== Fbxo22 F-box protein 22, Rattus norvegicus ==

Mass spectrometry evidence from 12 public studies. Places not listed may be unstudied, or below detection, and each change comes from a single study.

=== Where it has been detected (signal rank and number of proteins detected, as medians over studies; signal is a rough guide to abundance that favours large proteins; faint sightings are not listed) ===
  cultured neuronal cells | #2000 of 6300 (1 study)
  heart primordium | #2400 of 7200 (1 study)
  spermatids | #2000 of 4200 (1 study)
  PC12 cells | #1900 of 3700 (2 studies, 1500 to 2200)
  primitive heart tube | #2600 of 7100 (1 study)
  spermatocytes | #2400 of 4300 (1 study)
  Sertoli cells | #2500 of 4400 (1 study)
  INS-1E cells | #4200 of 10000 (1 study)
  neurointermediate lobe of pituitary | #3700 of 7300 (2 studies, 2900 to 4400)
  right atrium | #3300 of 5700 (1 study)
  frontal cortex | #3600 of 6700 (1 study)
  heart | #3400 of 5700 (2 studies, 3000 to 3800)
  left atrium | #3400 of 5600 (1 study)

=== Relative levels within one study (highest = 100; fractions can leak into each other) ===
  fractions of INS-1E cells: cytoplasm 100, whole 45, nucleus 9, membranes 4

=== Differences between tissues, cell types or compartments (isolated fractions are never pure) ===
  cytoplasm vs total lysate [Rattus norvegicus INS-1E cells]: 1.6× higher (n=3)
  membrane fraction vs total lysate [Rattus norvegicus INS-1E cells]: 14× lower (n=3)
  nucleus vs total lysate [Rattus norvegicus INS-1E cells]: 4.9× lower (n=3)
  left atrium vs left ventricle [heart tissue of rats]: 1.6× higher (n=3)